## Effect of pasteurization on the human saliva proteome

Pooled stimulated whole saliva from healthy volunteers was centrifuged at 7,000 g and heated at 65 °C for 30 minutes. It was then centrifuged again so that any precipitate was removed. It was compared with the same saliva centrifuged only at a lower speed, so the comparison covers both the heat step and the harder centrifugation.

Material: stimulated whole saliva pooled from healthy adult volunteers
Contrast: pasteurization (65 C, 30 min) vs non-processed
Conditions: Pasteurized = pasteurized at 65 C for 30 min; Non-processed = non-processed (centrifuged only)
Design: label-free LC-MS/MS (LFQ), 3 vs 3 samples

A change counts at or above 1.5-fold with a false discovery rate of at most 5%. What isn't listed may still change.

Of 140 proteins tested, 23 were higher and 24 lower in “Pasteurized” than in “Non-processed”.

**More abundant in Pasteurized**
ZG16B (Pancreatic adenocarcinoma up-regulated factor) [Q96DA0]: 18-fold, 3/3 agree, q=0.0007; SMR3B (Submaxillary gland androgen-regulated protein 3B) [P02814]: 7.9-fold, 3/3 agree, q=0.04; GC (Vitamin D-binding protein) [P02774]: 5.9-fold, 3/3 agree, q=0.01; MIF (Macrophage migration inhibitory factor) [P14174]: 5.8-fold, 3/3 agree, q=0.04; ALB (Albumin) [P02768]: 5.2-fold, 3/3 agree, q=0.02; LEG1 (Protein LEG1 homolog) [Q6P5S2]: 5.2-fold, 3/3 agree, q=0.04; CST2 (Cystatin-SA) [P09228]: 4.6-fold, 3/3 agree, q=0.04; GPI (Glucose-6-phosphate isomerase) [P06744]: 4.5-fold, 3/3 agree, q=0.01; LCN1/LCN1P1 (Lipocalin-1) [P31025]: 4.1-fold, 3/3 agree, q=0.04; IGLC2/IGLC3/IGLC6 (Immunoglobulin lambda constant 2) [P0DOY2]: 4.1-fold, 3/3 agree, q=0.01; AZGP1 (Zinc-alpha-2-glycoprotein) [P25311]: 3.9-fold, 3/3 agree, q=0.04; TF (Serotransferrin) [P02787]: 3.7-fold, 3/3 agree, q=0.01; PRB1 (Proline rich protein BstNI subfamily 1) [G3V1M9]: 3.6-fold, 3/3 agree, q=0.04; IGKC (Immunoglobulin kappa constant) [P01834]: 3.5-fold, 3/3 agree, q=0.02; CST1 (Cystatin-SN) [P01037]: 3.5-fold, 3/3 agree, q=0.04; IGHA1 (Immunoglobulin heavy constant alpha 1) [P01876]: 3-fold, 3/3 agree, q=0.04; CST3 (Cystatin-C) [P01034]: 2.9-fold, 3/3 agree, q=0.04; IGHM (Immunoglobulin heavy constant mu) [P01871]: 2.8-fold, 3/3 agree, q=0.02; PIGR (Polymeric immunoglobulin receptor) [P01833]: 2.8-fold, 3/3 agree, q=0.04; HP (Haptoglobin) [P00738]: 2.5-fold, 3/3 agree, q=0.04; JCHAIN (Immunoglobulin J chain) [P01591]: 2.4-fold, 3/3 agree, q=0.04; KLK1 (Kallikrein-1) [P06870]: 2.4-fold, 3/3 agree, q=0.04; CRISP3 (Cysteine-rich secretory protein 3) [P54108]: 2.4-fold, 3/3 agree, q=0.04.

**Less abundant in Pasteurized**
KRT4 (Keratin, type II cytoskeletal 4) [P19013]: 230-fold, 2/2 agree, q=0.01; KRT13 (Keratin, type I cytoskeletal 13) [P13646]: 120-fold, 2/2 agree, q=0.01; ANXA1 (Annexin A1) [P04083]: 55-fold, 3/3 agree, q=0.006; HSPB1 (Heat shock protein beta-1) [P04792]: 50-fold, 3/3 agree, q=0.0007; MPO (Myeloperoxidase) [P05164]: 28-fold, 2/2 agree, q=0.0007; KRT6A (Keratin, type II cytoskeletal 6A) [P02538]: 27-fold, 3/3 agree, q=0.008; ELANE (Neutrophil elastase) [P08246]: 26-fold, 2/2 agree, q=0.001; CTSG (Cathepsin G) [P08311]: 23-fold, 3/3 agree, q=0.0007; PDCD6IP (Programmed cell death 6-interacting protein) [Q8WUM4]: 18-fold, 3/3 agree, q=0.04; TGM3 (Protein-glutamine gamma-glutamyltransferase E) [Q08188]: 9.3-fold, 3/3 agree, q=0.02; H2BC12/H2BC11/H2BC12L/… (Histone H2B type 1-K) [O60814]: 7.7-fold, 3/3 agree, q=0.04; PRDX1 (Peroxiredoxin-1) [Q06830]: 7.4-fold, 2/2 agree, q=0.04; STATH (Statherin) [P02808]: 6.9-fold, 3/3 agree, q=0.02; KRT16 (Keratin, type I cytoskeletal 16) [P08779]: 6.6-fold, 3/3 agree, q=0.01; ECM1 (Extracellular matrix protein 1) [Q16610]: 4.3-fold, 3/3 agree, q=0.01; ERO1A (ERO1-like protein alpha) [Q96HE7]: 4-fold, 3/3 agree, q=0.02; ACTN4 (Alpha-actinin-4) [O43707]: 3.8-fold, 3/3 agree, q=0.04; DEFA1/DEFA3 (Neutrophil defensin 1) [P59665]: 3.3-fold, 3/3 agree, q=0.04; MYH9 (Myosin-9) [P35579]: 3-fold, 3/3 agree, q=0.04; EZR (Ezrin) [P15311]: 2.8-fold, 3/3 agree, q=0.04; LTF (Lactotransferrin) [P02788]: 2.8-fold, 3/3 agree, q=0.04; TPI1 (Triosephosphate isomerase) [P60174]: 2.5-fold, 3/3 agree, q=0.04; SFN (14-3-3 protein sigma) [P31947]: 2.5-fold, 3/3 agree, q=0.04; HSPA1A/HSPA1B (Heat shock 70 kDa protein 1A) [P0DMV8]: 2.1-fold, 3/3 agree, q=0.04.

Keratins KRT4 and KRT13, annexin A1, HSPB1 and neutrophil enzymes such as myeloperoxidase, elastase and cathepsin G drop sharply, consistent with removal of cells and heat-aggregated protein. Small secreted salivary proteins rise in relative terms, including ZG16B, SMR3B, cystatins SA and SN and the proline-rich protein PRB1, as do immunoglobulins and albumin. These increases probably reflect enrichment in the remaining soluble fraction rather than any gain.